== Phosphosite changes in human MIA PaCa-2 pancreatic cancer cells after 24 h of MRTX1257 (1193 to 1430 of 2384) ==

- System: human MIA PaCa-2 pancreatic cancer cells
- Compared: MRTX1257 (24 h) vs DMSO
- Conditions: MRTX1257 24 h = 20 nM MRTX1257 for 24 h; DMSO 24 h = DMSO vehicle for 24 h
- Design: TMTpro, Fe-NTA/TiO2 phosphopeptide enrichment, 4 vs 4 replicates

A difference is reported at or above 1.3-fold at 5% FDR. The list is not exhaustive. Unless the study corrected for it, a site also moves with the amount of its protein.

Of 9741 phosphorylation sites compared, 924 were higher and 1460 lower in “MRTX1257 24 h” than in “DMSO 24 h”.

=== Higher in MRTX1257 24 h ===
gene_name,residue,protein_id,protein,fold_change,replicates_agreeing
METTL3,S50,Q86U44,N(6)-adenosine-methyltransferase catalytic subunit METTL3,1.5×,4/4
CAP2,S309,P40123,Adenylyl cyclase-associated protein 2,1.4×,4/4
ZNF446,S137,Q9NWS9,Zinc finger protein 446,1.4×,4/4
KLC4,S163,Q9NSK0,Kinesin light chain 4,1.4×,4/4
EIF4G1,S1238,Q04637,Eukaryotic translation initiation factor 4 gamma 1,1.4×,4/4
TJP2,S266,Q9UDY2,Tight junction protein 2,1.4×,4/4
MMTAG2,S220,Q9BU76,Multiple myeloma tumor-associated protein 2,1.4×,4/4
ZNF608,S1453,Q9ULD9,Zinc finger protein 608,1.4×,4/4
NDRG2,T330,Q9UN36,Protein NDRG2,1.4×,4/4
GYS1,S710,P13807,"Glycogen [starch] synthase, muscle",1.4×,4/4
CHERP,S806,Q8IWX8,Calcium homeostasis endoplasmic reticulum protein,1.4×,4/4
PI4KB,S428,Q9UBF8,Phosphatidylinositol 4-kinase beta,1.4×,4/4
ATRX,S889,P46100,Transcriptional regulator ATRX,1.4×,4/4
KIF1B,S1645,O60333,Kinesin-like protein KIF1B,1.4×,4/4
ZNF516,T930,Q92618,Zinc finger protein 516,1.4×,4/4
PSMD1,S315,Q99460,26S proteasome non-ATPase regulatory subunit 1,1.4×,4/4
KDM2B,S57,Q8NHM5,Lysine-specific demethylase 2B,1.4×,4/4
TJP3,S346,O95049,Tight junction protein ZO-3,1.4×,4/4
SYNM,S429,O15061,Synemin,1.4×,4/4
THRAP3,S55,Q9Y2W1,Thyroid hormone receptor-associated protein 3,1.4×,4/4
SRRM1,S605,Q8IYB3,Serine/arginine repetitive matrix protein 1,1.4×,4/4
TLE3,S286,Q04726,Transducin-like enhancer protein 3,1.4×,4/4
PYM1,S117,Q9BRP8,Partner of Y14 and mago,1.4×,4/4
MATR3,S208,P43243,Matrin-3,1.4×,4/4
PDCD4,S94,Q53EL6,Programmed cell death protein 4,1.4×,4/4
SGK3,S129,Q96BR1,Serine/threonine-protein kinase Sgk3,1.4×,4/4
CACHD1,S1178,Q5VU97,VWFA and cache domain-containing protein 1,1.4×,4/4
WNK1,S2029,Q9H4A3,Serine/threonine-protein kinase WNK1,1.4×,4/4
MAP3K3,S355,Q99759,Mitogen-activated protein kinase kinase kinase 3,1.4×,4/4
CENPC,S709,Q03188,Centromere protein C,1.4×,4/4
RBBP6,S772,Q7Z6E9,E3 ubiquitin-protein ligase RBBP6,1.4×,4/4
NELFE,S51,P18615,Negative elongation factor E,1.4×,4/4
UBA1,S810,P22314,Ubiquitin-like modifier-activating enzyme 1,1.4×,4/4
S100A16,S2,Q96FQ6,Protein S100-A16,1.4×,4/4
KIAA1671,S244,Q9BY89,Uncharacterized protein KIAA1671,1.4×,4/4
KIFAP3,S60,Q92845,Kinesin-associated protein 3,1.4×,4/4
PRIMPOL,S255,Q96LW4,DNA-directed primase/polymerase protein,1.4×,4/4
ZNF34,S113,Q8IZ26,Zinc finger protein 34,1.4×,4/4
NELFE,S251,P18615,Negative elongation factor E,1.4×,4/4
ZC3H13,S265,Q5T200,Zinc finger CCCH domain-containing protein 13,1.4×,4/4
RCOR3,T376,Q9P2K3,REST corepressor 3,1.4×,4/4
RBM12B,S254,Q8IXT5,RNA-binding protein 12B,1.4×,4/4
RGL3,S569,Q3MIN7,Ral guanine nucleotide dissociation stimulator-like 3,1.4×,4/4
MRTFA,T450,Q969V6,Myocardin-related transcription factor A,1.4×,4/4
PCMTD2,S306,Q9NV79,Protein-L-isoaspartate O-methyltransferase domain-containing protein 2,1.4×,4/4
MAP1A,S986,P78559,Microtubule-associated protein 1A,1.4×,4/4
CHAMP1,S204,Q96JM3,Chromosome alignment-maintaining phosphoprotein 1,1.4×,4/4
TET2,S75,Q6N021,Methylcytosine dioxygenase TET2,1.4×,4/4
RBM10,S50,P98175,RNA-binding protein 10,1.4×,4/4
DMXL1,S1905,Q9Y485,DmX-like protein 1,1.4×,4/4
CPSF1,S766,Q10570,Cleavage and polyadenylation specificity factor subunit 1,1.4×,4/4
CDHR5,S770,Q9HBB8,Cadherin-related family member 5,1.4×,4/4
DOCK11,S1237,Q5JSL3,Dedicator of cytokinesis protein 11,1.4×,4/4
SMAP,S17,O00193,Small acidic protein,1.4×,4/4
CRACDL,S113,Q6NV74,CRACD-like protein,1.4×,4/4
NPM1,S243,P06748,Nucleophosmin,1.4×,4/4
RALGPS2,S23,Q86X27,Ras-specific guanine nucleotide-releasing factor RalGPS2,1.4×,4/4
MICALL2,S649,Q8IY33,MICAL-like protein 2,1.4×,4/4
RECQL5,S491,O94762,ATP-dependent DNA helicase Q5,1.4×,4/4
PTPRA,Y798,P18433,Receptor-type tyrosine-protein phosphatase alpha,1.4×,4/4
CHAMP1,S653,Q96JM3,Chromosome alignment-maintaining phosphoprotein 1,1.4×,4/4
WIPI2,S388,Q9Y4P8,WD repeat domain phosphoinositide-interacting protein 2,1.4×,4/4
PACSIN1,S346,Q9BY11,Protein kinase C and casein kinase substrate in neurons protein 1,1.4×,4/4
SRRM1,S431,Q8IYB3,Serine/arginine repetitive matrix protein 1,1.4×,4/4
FAM53C,S273,Q9NYF3,Protein FAM53C,1.4×,4/4
TBC1D5,S544,Q92609,TBC1 domain family member 5,1.4×,4/4
DENND4C,T1216,Q5VZ89,DENN domain-containing protein 4C,1.4×,4/4
CD2BP2,T243,O95400,CD2 antigen cytoplasmic tail-binding protein 2,1.4×,4/4
FAM117B,S194,Q6P1L5,Protein FAM117B,1.4×,4/4
EPB41L1,S578,Q9H4G0,Band 4.1-like protein 1,1.4×,4/4
FAM13A,S856,O94988,Protein FAM13A,1.4×,4/4
CDK16,S65,Q00536,Cyclin-dependent kinase 16,1.4×,4/4
MTMR3,T731,Q13615,"Phosphatidylinositol-3,5-bisphosphate 3-phosphatase MTMR3",1.4×,4/4
LYST,S2128,Q99698,Lysosomal-trafficking regulator,1.4×,4/4
CEP170,S446,Q5SW79,Centrosomal protein of 170 kDa,1.4×,4/4
PHC3,S266,Q8NDX5,Polyhomeotic-like protein 3,1.4×,4/4
AGGF1,S171,Q8N302,Angiogenic factor with G patch and FHA domains 1,1.4×,4/4
ZEB1,S646,P37275,Zinc finger E-box-binding homeobox 1,1.4×,4/4
STX7,S131,O15400,Syntaxin-7,1.4×,4/4
ABCC2,S283,Q92887,ATP-binding cassette sub-family C member 2,1.4×,4/4
EPS8L2,S240,Q9H6S3,Epidermal growth factor receptor kinase substrate 8-like protein 2,1.4×,4/4
DOCK11,S158,Q5JSL3,Dedicator of cytokinesis protein 11,1.4×,4/4
DDX23,S109,Q9BUQ8,Probable ATP-dependent RNA helicase DDX23,1.4×,4/4
BOD1L1,S484,Q8NFC6,Biorientation of chromosomes in cell division protein 1-like 1,1.4×,4/4
SLC45A1,S499,Q9Y2W3,Proton-associated sugar transporter A,1.4×,4/4
SRSF2,S26,Q01130,Serine/arginine-rich splicing factor 2,1.4×,4/4
SNU13,S122,P55769,NHP2-like protein 1,1.4×,4/4
HTT,S1874,P42858,Huntingtin,1.4×,4/4
CAVIN1,S365,Q6NZI2,Caveolae-associated protein 1,1.4×,4/4
RALGAPB,T734,Q86X10,Ral GTPase-activating protein subunit beta,1.4×,4/4
LEO1,S296,Q8WVC0,RNA polymerase-associated protein LEO1,1.4×,4/4
CHORDC1,T199,Q9UHD1,Cysteine and histidine-rich domain-containing protein 1,1.4×,4/4
PPP1R12C,S452,Q9BZL4,Protein phosphatase 1 regulatory subunit 12C,1.4×,4/4
AHNAK2,S365,Q8IVF2,Protein AHNAK2,1.4×,4/4
MTCL2,S1360,O94964,Microtubule cross-linking factor 2,1.4×,4/4
RB1CC1,S644,Q8TDY2,RB1-inducible coiled-coil protein 1,1.4×,4/4
KARS1,S596,Q15046,Lysine--tRNA ligase,1.4×,4/4
WBP1L,S228,Q9NX94,WW domain binding protein 1-like,1.4×,4/4
NBEAL2,S1301,Q6ZNJ1,Neurobeachin-like protein 2,1.4×,4/4
LARP7,S337,Q4G0J3,La-related protein 7,1.4×,4/4
AFDN,S1696,P55196,Afadin,1.4×,4/4
UBA1,S816,P22314,Ubiquitin-like modifier-activating enzyme 1,1.4×,4/4
NUMB,S634,P49757,Protein numb homolog,1.4×,4/4
RPRD2,S909,Q5VT52,Regulation of nuclear pre-mRNA domain-containing protein 2,1.4×,4/4
ATXN7L3,S131,Q14CW9,Ataxin-7-like protein 3,1.4×,4/4
PCDH1,S962,Q08174,Protocadherin-1,1.4×,4/4
POU2F1,T276,P14859,"POU domain, class 2, transcription factor 1",1.4×,4/4
SCAF1,S498,Q9H7N4,"Splicing factor, arginine/serine-rich 19",1.4×,4/4
LRWD1,S253,Q9UFC0,Leucine-rich repeat and WD repeat-containing protein 1,1.4×,4/4
SPR,S103,P35270,Sepiapterin reductase,1.4×,4/4
ALAD,S214,P13716,Delta-aminolevulinic acid dehydratase,1.4×,4/4
RPS8,T130,P62241,Small ribosomal subunit protein eS8,1.4×,4/4
FNTA,S373,P49354,Protein farnesyltransferase/geranylgeranyltransferase type-1 subunit alpha,1.4×,4/4
IPO11,S343,Q9UI26,Importin-11,1.4×,4/4
FAM174C,T113,Q9BVV8,Protein FAM174C,1.4×,4/4
SCML2,S499,Q9UQR0,Sex comb on midleg-like protein 2,1.4×,4/4
AHNAK2,S2336,Q8IVF2,Protein AHNAK2,1.4×,4/4
SAMTOR,S18,Q1RMZ1,S-adenosylmethionine sensor upstream of mTORC1,1.4×,4/4
PPP1R13B,S486,Q96KQ4,Apoptosis-stimulating of p53 protein 1,1.4×,4/4

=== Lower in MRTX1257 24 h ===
gene_name,site,accession,protein_name,fold_change,replicates_agreeing
KIF11,T926,P52732,Kinesin-like protein KIF11,1.7×,4/4
CBX5,S92,P45973,Chromobox protein homolog 5,1.7×,4/4
SETD1B,T909,Q9UPS6,Histone-lysine N-methyltransferase SETD1B,1.7×,4/4
KDM3A,S463,Q9Y4C1,Lysine-specific demethylase 3A,1.7×,4/4
LYAR,S258,Q9NX58,Cell growth-regulating nucleolar protein,1.7×,4/4
POLE,T2023,Q07864,DNA polymerase epsilon catalytic subunit A,1.7×,4/4
TNKS1BP1,S712,Q9C0C2,182 kDa tankyrase-1-binding protein,1.7×,4/4
CBX2,T436,Q14781,Chromobox protein homolog 2,1.7×,4/4
DBF4,S359,Q9UBU7,Protein DBF4 homolog A,1.7×,4/4
CHAMP1,S297,Q96JM3,Chromosome alignment-maintaining phosphoprotein 1,1.7×,4/4
SLBP,S23,Q14493,Histone RNA hairpin-binding protein,1.7×,4/4
ERRFI1,S273,Q9UJM3,ERBB receptor feedback inhibitor 1,1.7×,4/4
TXLNA,S515,P40222,Alpha-taxilin,1.7×,4/4
CCNB2,S92,O95067,G2/mitotic-specific cyclin-B2,1.7×,4/4
ANKZF1,S361,Q9H8Y5,tRNA endonuclease ANKZF1,1.7×,4/4
NUP35,S73,Q8NFH5,Nucleoporin NUP35,1.7×,4/4
PPP4R2,S226,Q9NY27,Serine/threonine-protein phosphatase 4 regulatory subunit 2,1.7×,4/4
NUP42,S106,O15504,Nucleoporin NUP42,1.7×,4/4
TSSC4,S143,Q9Y5U2,U5 small nuclear ribonucleoprotein TSSC4,1.7×,4/4
SHCBP1,S42,Q8NEM2,SHC SH2 domain-binding protein 1,1.7×,4/4
NKRF,S429,O15226,NF-kappa-B-repressing factor,1.7×,4/4
TNRC6A,S943,Q8NDV7,Trinucleotide repeat-containing gene 6A protein,1.7×,4/4
MKI67,T1476,P46013,Proliferation marker protein Ki-67,1.7×,4/4
LRRFIP1,S733,Q32MZ4,Leucine-rich repeat flightless-interacting protein 1,1.7×,4/4
REXO4,S15,Q9GZR2,RNA exonuclease 4,1.7×,4/4
INCENP,T219,Q9NQS7,Inner centromere protein,1.7×,4/4
SP1,S617,P08047,Transcription factor Sp1,1.7×,4/4
CLSPN,S225,Q9HAW4,Claspin,1.7×,4/4
MYBBP1A,S1308,Q9BQG0,Myb-binding protein 1A,1.7×,4/4
ACBD3,S43,Q9H3P7,Golgi resident protein GCP60,1.7×,4/4
TPR,S1185,P12270,Nucleoprotein TPR,1.7×,4/4
ZYX,S267,Q15942,Zyxin,1.7×,4/4
STK10,T952,O94804,Serine/threonine-protein kinase 10,1.7×,4/4
PPFIA1,S708,Q13136,Liprin-alpha-1,1.7×,4/4
TPX2,T72,Q9ULW0,Targeting protein for Xklp2,1.7×,4/4
BRCA1,S1524,P38398,Breast cancer type 1 susceptibility protein,1.7×,4/4
CHAF1B,S429,Q13112,Chromatin assembly factor 1 subunit B,1.7×,4/4
RNF113A,S6,O15541,E3 ubiquitin-protein ligase RNF113A,1.7×,4/4
NOP56,S554,O00567,Nucleolar protein 56,1.7×,4/4
AP3D1,S688,O14617,AP-3 complex subunit delta-1,1.7×,4/4
ZNF768,S139,Q9H5H4,Zinc finger protein 768,1.7×,4/4
NCAPD3,S1384,P42695,Condensin-2 complex subunit D3,1.7×,4/4
ERRFI1,T127,Q9UJM3,ERBB receptor feedback inhibitor 1,1.7×,4/4
STK17A,S20,Q9UEE5,Serine/threonine-protein kinase 17A,1.7×,4/4
CENPF,S3054,P49454,Centromere protein F,1.7×,4/4
TPD52L2,S12,O43399,Tumor protein D54,1.7×,4/4
LARP4,S722,Q71RC2,La-related protein 4,1.7×,4/4
MKI67,T1963,P46013,Proliferation marker protein Ki-67,1.7×,4/4
SORBS3,S395,O60504,Vinexin,1.7×,4/4
SVIL,S920,O95425,Supervillin,1.7×,4/4
PRRC2A,S1219,P48634,Protein PRRC2A,1.7×,4/4
NPAT,S1296,Q14207,Protein NPAT,1.7×,4/4
NUFIP2,S629,Q7Z417,FMR1-interacting protein NUFIP2,1.7×,4/4
PRRC2B,S1453,Q5JSZ5,Protein PRRC2B,1.7×,4/4
DDX21,S751,Q9NR30,Nucleolar RNA helicase 2,1.7×,4/4
LARP1,S1056,Q6PKG0,La-related protein 1,1.7×,4/4
MCM4,S26,P33991,DNA replication licensing factor MCM4,1.7×,4/4
SEC61B,T30,P60468,Protein transport protein Sec61 subunit beta,1.7×,4/4
ATXN2L,S684,Q8WWM7,Ataxin-2-like protein,1.7×,4/4
PAXX,S148,Q9BUH6,Protein PAXX,1.7×,4/4
CHEK1,S331,O14757,Serine/threonine-protein kinase Chk1,1.7×,4/4
ADAT1,S191,Q9BUB4,tRNA-specific adenosine deaminase 1,1.7×,4/4
DNTTIP2,S117,Q5QJE6,Deoxynucleotidyltransferase terminal-interacting protein 2,1.7×,4/4
CHAF1B,S458,Q13112,Chromatin assembly factor 1 subunit B,1.7×,4/4
TCF19,T263,Q9Y242,Transcription factor 19,1.7×,4/4
ATAD2,T1152,Q6PL18,ATPase family AAA domain-containing protein 2,1.7×,4/4
PRR12,T1705,Q9ULL5,Proline-rich protein 12,1.7×,4/4
KIF1A,S1094,Q12756,Kinesin-like protein KIF1A,1.7×,4/4
AHNAK,S5110,Q09666,Neuroblast differentiation-associated protein AHNAK,1.7×,4/4
SLC35G2,S409,Q8TBE7,Solute carrier family 35 member G2,1.7×,4/4
SMTN,S779,P53814,Smoothelin,1.7×,4/4
TTK,T33,P33981,Dual specificity protein kinase TTK,1.7×,4/4
TP53BP1,S771,Q12888,TP53-binding protein 1,1.7×,4/4
JADE1,S603,Q6IE81,Protein Jade-1,1.7×,4/4
NFAT5,S134,O94916,Nuclear factor of activated T-cells 5,1.7×,4/4
NFAT5,T135,O94916,Nuclear factor of activated T-cells 5,1.7×,4/4
EIF4B,S459,P23588,Eukaryotic translation initiation factor 4B,1.7×,4/4
CARMIL1,T1228,Q5VZK9,F-actin-uncapping protein LRRC16A,1.7×,4/4
PPP1R18,S175,Q6NYC8,Phostensin,1.7×,4/4
AHCTF1,T1369,Q8WYP5,Protein ELYS,1.7×,4/4
CEP57,S53,Q86XR8,Centrosomal protein of 57 kDa,1.7×,4/4
CLCC1,S509,Q96S66,Chloride channel CLIC-like protein 1,1.7×,4/4
SLC4A1AP,S28,Q9BWU0,Kanadaptin,1.7×,4/4
AKAP10,S187,O43572,"A-kinase anchor protein 10, mitochondrial",1.7×,4/4
CDCA3,S68,Q99618,Cell division cycle-associated protein 3,1.7×,4/4
TRIP12,S991,Q14669,E3 ubiquitin-protein ligase TRIP12,1.7×,4/4
BRMS1L,S197,Q5PSV4,Breast cancer metastasis-suppressor 1-like protein,1.7×,4/4
RAD18,T118,Q9NS91,E3 ubiquitin-protein ligase RAD18,1.7×,4/4
BRD9,S566,Q9H8M2,Bromodomain-containing protein 9,1.7×,4/4
MKI67,S108,P46013,Proliferation marker protein Ki-67,1.7×,4/4
UBAP2L,S609,Q14157,Ubiquitin-associated protein 2-like,1.7×,4/4
CEP170B,T1285,Q9Y4F5,Centrosomal protein of 170 kDa protein B,1.7×,4/4
TASOR2,S340,Q5VWN6,Protein TASOR 2,1.7×,4/4
CEP170,S1247,Q5SW79,Centrosomal protein of 170 kDa,1.7×,4/4
ATXN2L,S306,Q8WWM7,Ataxin-2-like protein,1.7×,4/4
SETX,S1663,Q7Z333,Probable helicase senataxin,1.7×,4/4
BPTF,S1231,Q12830,Nucleosome-remodeling factor subunit BPTF,1.7×,4/4
SLC35B2,S427,Q8TB61,Adenosine 3'-phospho 5'-phosphosulfate transporter 1,1.7×,4/4
ETV3,S29,P41162,ETS translocation variant 3,1.7×,4/4
CABIN1,T1926,Q9Y6J0,Calcineurin-binding protein cabin-1,1.7×,4/4
TSEN54,S267,Q7Z6J9,tRNA-splicing endonuclease subunit Sen54,1.7×,4/4
TLN1,T418,Q9Y490,Talin-1,1.7×,4/4
MKI67,S2466,P46013,Proliferation marker protein Ki-67,1.7×,4/4
KNL1,S1773,Q8NG31,Outer kinetochore KNL1 complex subunit KNL1,1.7×,4/4
PAK1IP1,S320,Q9NWT1,p21-activated protein kinase-interacting protein 1,1.7×,4/4
TPX2,S654,Q9ULW0,Targeting protein for Xklp2,1.7×,4/4
MYBL2,T405,P10244,Myb-related protein B,1.7×,4/4
ATXN2L,S449,Q8WWM7,Ataxin-2-like protein,1.7×,4/4
ERRFI1,S311,Q9UJM3,ERBB receptor feedback inhibitor 1,1.7×,4/4
STK17A,S28,Q9UEE5,Serine/threonine-protein kinase 17A,1.6×,4/4
PRR11,S307,Q96HE9,Proline-rich protein 11,1.6×,4/4
SEC16A,T2054,O15027,Protein transport protein Sec16A,1.6×,4/4
ACIN1,S698,Q9UKV3,Apoptotic chromatin condensation inducer in the nucleus,1.6×,4/4
ERCC6,T303,Q03468,DNA excision repair protein ERCC-6,1.6×,4/4
PAIP1,S77,Q9H074,Polyadenylate-binding protein-interacting protein 1,1.6×,4/4
STMN1,S63,P16949,Stathmin,1.6×,4/4
PYGB,S8,P11216,"Glycogen phosphorylase, brain form",1.6×,4/4
CDCA3,S94,Q99618,Cell division cycle-associated protein 3,1.6×,4/4
LARP4B,S664,Q92615,La-related protein 4B,1.6×,4/4